== Transmembrane protein 168 (TMEM168) in Homo sapiens ==

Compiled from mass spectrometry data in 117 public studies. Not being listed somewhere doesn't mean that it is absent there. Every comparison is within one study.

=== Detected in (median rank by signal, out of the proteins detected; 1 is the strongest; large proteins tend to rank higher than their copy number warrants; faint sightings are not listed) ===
• hepatic stellate cells; #1600 of 6400 (1 study)
• iPSC-derived endothelial cells; #2400 of 6700 (1 study)
• 2-cell embryo; #2900 of 6100 (1 study)
• bile duct; #2700 of 4600 (1 study)
• germinal vesicle oocytes; #3100 of 6000 (1 study)
• 22Rv1 cells; #3400 of 6700 (3 studies, 3100 to 4500)
• ovarian tumor; #3300 of 6400 (1 study)
• LNCaP cells; #3400 of 6400 (4 studies, 2000 to 4100)
• prostate cancer organoids; #3600 of 7100 (1 study)
• articular chondrocytes; #3800 of 7200 (1 study)
• COR-L24 cells; #4200 of 8500 (1 study)
• NCI-H660 cells; #4400 of 9500 (1 study)
• HUVEC; #3600 of 6300 (2 studies, 3300 to 3900)
• patient-derived tumoroids; #3700 of 6600 (1 study)
• MCF10A cells; #3800 of 6800 (2 studies, 3700 to 4000)
• craniopharyngioma; #3400 of 5300 (1 study)
• OE33 cells; #3600 of 5500 (1 study)
• VCaP cells; #4100 of 7100 (1 study)
• Jurkat cells; #3800 of 6200 (1 study)
• NCI-H929 cells; #4500 of 8500 (1 study)
• RKO cells; #3800 of 5900 (1 study)
• KCNR cells; #4600 of 8700 (1 study)
• A549 cells; #4500 of 8100 (3 studies, 3300 to 6500)
• MEG-01 cells; #4300 of 7300 (2 studies, 3700 to 4800)
• proximal tubular epithelial cells; #4000 of 6400 (1 study)
• colon goblet cells; #4100 of 6800 (1 study)
• TT cells; #4600 of 8100 (1 study)
• A549 cells (Homo sapiens with Influenza A virus); #4900 of 8800 (2 studies, 3600 to 6200)
• A673 cells; #4100 of 6300 (1 study)
• T47D cells; #4000 of 5900 (1 study)
• K562 cells; #4400 of 7000 (2 studies, 3200 to 5500)
• LS174T cells; #4100 of 6000 (1 study)
• GAMG cells; #4300 of 6600 (1 study)
• Huh7 cells (Homo sapiens with MERS coronavirus); #4400 of 6900 (1 study)
• iPSC-derived astrocytes; #4400 of 6900 (2 studies, 4000 to 4800)
• N/TERT-1 keratinocytes; #4400 of 6900 (1 study)
• MDA-MB-231 cells; #5100 of 9400 (1 study)
• IMR-90 cells; #4800 of 8100 (1 study)
• Huh7 cells; #4600 of 7400 (3 studies, 4500 to 5000)
• WM239A cells; #4500 of 7200 (1 study)
• U2OS cells; #4300 of 6400 (1 study)
• SUM159PT cells; #4400 of 6400 (1 study)
• prostate cancer cells; #5400 of 9600 (1 study)
• Mast97 cells; #5200 of 8700 (1 study)
• intestinal organoid monolayers (Homo sapiens with microbial community); #4400 of 6300 (1 study)
• NB1 cells; #5100 of 8300 (2 studies, 4600 to 5600)
• SH-SY5Y cells; #5400 of 9400 (5 studies, 4300 to 6600)
• exocrine pancreas; #4600 of 6700 (1 study)
• HEK293T cells; #5000 of 7800 (5 studies, 3900 to 6900)
• Ishikawa cells; #4600 of 6800 (1 study)
• MIA PaCa-2 cells; #4700 of 7000 (1 study)
• MM.1S cells; #4700 of 7000 (3 studies, 4600 to 5400)
• liver metastasis; #4800 of 7000 (1 study)
• MCF7 cells; #5100 of 8000 (5 studies, 3300 to 5400)
• transplanted colon organoids; #4700 of 6700 (1 study)
• SK-MEL-2 cells; #5100 of 8000 (1 study)
• MAST109 cells; #5400 of 8700 (1 study)
• HT-1080 cells; #5500 of 8900 (1 study)
• PC-3 cells; #5600 of 9000 (1 study)
• BE(2)-C cells; #5100 of 7400 (1 study)
• HCT116 cells; #5400 of 8300 (1 study)
• CD4+ T cells; #5200 of 7700 (1 study)
• HEK293 cells; #5500 of 8800 (8 studies, middle half 5300 to 6200)
• colorectal tumor; #5900 of 10000 (1 study)
• mammary xenograft tumor (Homo sapiens with Mus musculus); #5400 of 8300 (1 study)
• lung; #5900 of 9800 (2 studies, 5800 to 6000)
• melanoma cells; #5200 of 7400 (1 study)
• HEK293 Flp-In cells; #5600 of 8400 (1 study)
• HFFF-TERT fibroblasts (Homo sapiens with Human betaherpesvirus 5); #5400 of 7800 (1 study)
• MEL202 R625G-DEG cells; #5500 of 7900 (1 study)
• T-REx-293 cells; #5900 of 8900 (1 study)
• MDA-MB-468 cells; #6700 of 11000 (1 study)
• lentoid bodies; #6000 of 8700 (1 study)
• PSN1 cells; #6100 of 8900 (1 study)
• kidney tubular epithelial cells; #6300 of 9200 (1 study)
• Merkel cell carcinoma xenograft tumor (Homo sapiens with Mus musculus); #7400 of 11000 (1 study)
• SK-MEL-28 cells; #7500 of 11000 (1 study)

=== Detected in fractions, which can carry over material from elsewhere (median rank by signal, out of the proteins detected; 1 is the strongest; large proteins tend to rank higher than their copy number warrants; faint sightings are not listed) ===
• ARPE-19 cells, extracellular vesicles; #380 of 1700 (1 study)
• IMR-5 cells, plasma membrane; #1000 of 4500 (1 study)
• neuroblastoma xenograft, plasma membrane; #1100 of 4500 (1 study)

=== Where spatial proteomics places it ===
• Golgi apparatus, including endosome and lysosome (UniProt gives nucleus); HCC827 cells, MCF7 cells, NCI-H322 cells, U251 cells
• golgi apparatus (UniProt gives nucleus); HEK293 cells

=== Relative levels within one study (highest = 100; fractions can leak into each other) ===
• HCC1569 cells 100, SK-BR-3 cells 97, MCF7 cells 82, LCC2 cells 81, down to HCC1937 cells 39
• SUM185PE cells 100, HCC2157 cells 93, MDA-MB-453 cells 59, MDA-MB-231 cells 55, down to HCC1937 cells 29
• PEER cells 100, MN-60 cells 97, Kasumi-2 cells 92, NALL-1 cells 91, down to 697 cells 17
• COR-L24 cells 100, TT cells 69, KYSE-270 cells 2
• LNCaP cells 100, K562 cells 48, RKO cells 31, MCF7 cells 28, down to HEK293 cells 5

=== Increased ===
• Torin plus ATR inhibitor vs Torin alone — cultured human cells (FamB set) — 1.4x (n=4)
• menadione vs untreated — human DU145 prostate cancer cells — 1.6x (n=4)
• chronic heat stress 39 °C for 4 days vs 37 °C, Hsp90β knockout — human HEK293T cells — 1.7x (n=3)
• iPSC-derived endothelial cells (day 21) vs undifferentiated iPSCs — human iPSC-derived endothelial cells vs human induced pluripotent stem cells — 2.6x (n=3)
• day 17 of differentiation vs day 0 — human induced pluripotent stem cells differentiated into keratinocytes in culture — 5.2x (n=5)
• day 11 of differentiation vs day 0 iPSCs — human Ff-I01 iPSCs differentiated into hepatocyte-like cells in 2D culture — 1.9x (n=3)
• day 13 of differentiation vs day 0 iPSCs — human Ff-I01 iPSCs differentiated into hepatocyte-like cells in 2D culture — 3.2x (n=3)
• day 21 of differentiation vs day 0 iPSCs — human Ff-I01 iPSCs differentiated into hepatocyte-like cells in 2D culture — 2.4x (n=3)
• pitavastatin (24 h) vs DMSO, in LacZ-expressing cells — chronically BRAF-inhibitor adapted human K029A melanoma cells — 1.3x (n=3)
• ATP6V1E1 knockdown vs non-targeting control — lysosomes isolated by Lyso-IP from human K562 CRISPRi cells (total lysosomal extract) — 2.1x (n=3)
• LNCaP prostate cancer cells vs benign RWPE-1 cells, both in MEM — human LNCaP prostate cancer cells vs human RWPE-1 benign prostate epithelial cells — 1.7x (n=3)
• compound T (48 h) vs DMSO — human LNCaP cells — 1.6x (n=3)
• doxycycline-induced CTTN knockdown vs uninduced — Mel-167 circulating melanoma tumor cell line with doxycycline-inducible CTTN shRNA — 2.5x (n=3)
• doxycycline-induced EWSR1-FLI1 knockdown vs untreated — human RD-ES Ewing sarcoma cells with doxycycline-inducible EWSR1-FLI1 shRNA — 1.6x (n=3)
• differentiation for 10 days vs undifferentiated, wild type — human SH-SY5Y neuroblastoma cells — 1.5x (n=3)
• 2% DMSO vs N2B27 medium without DMSO — human naive pluripotent stem cells differentiated in 2D culture toward trophectoderm — 1.5x

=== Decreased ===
• IFN-beta deltaS13 10x vs mock — human A549 lung epithelial cells carrying an ISG15-promoter Renilla reporter (AIR cells) — 1.9x (n=3)
• PRMT6 knockout vs none, both in JMJD5 knockout cells — human HepG2 cells — 1.5x (n=3)
• lesional psoriasis skin vs healthy control skin — laser-microdissected inner epidermis (excluding stratum corneum) of human skin biopsies — 1.5x (n=8)
• hepatocellular carcinoma vs intrahepatic cholangiocarcinoma on normal liver — fresh-frozen tumour tissue from patients with liver or bile duct cancers — 2.4x (n=6)
• large cell neuroendocrine carcinoma vs adenocarcinoma — early-stage non-small cell lung cancer tumours — 1.4x (n=10)
• radioresistant OE33R vs parental radiosensitive OE33P — human OE33 oesophageal adenocarcinoma cells — 1.6x (n=4)
• JNJ-64619178 plus indisulam (96 h) vs DMSO — human PSN1 pancreatic cancer cells — 1.7x (n=8)
• differentiated vs undifferentiated, wild type — human SH-SY5Y neuroblastoma cells — quantified only in Undiff WT (n=3)
• CDS2 knockout vs control sgRNA — human SK-MEL-2 melanoma cells — 1.6x (n=4)

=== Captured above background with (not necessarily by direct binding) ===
• ZDHHC15(Y184G) vs wild-type ZDHHC15, both labelled with 20-cPr probe — probe-labelled, click-enriched proteins from human HEK293T cells overexpressing ZDHHC15 — 2x (n=4)
• with hydroxylamine vs without hydroxylamine — acyl-biotin exchange pull-downs from human HEK293T cells — 10x (n=2)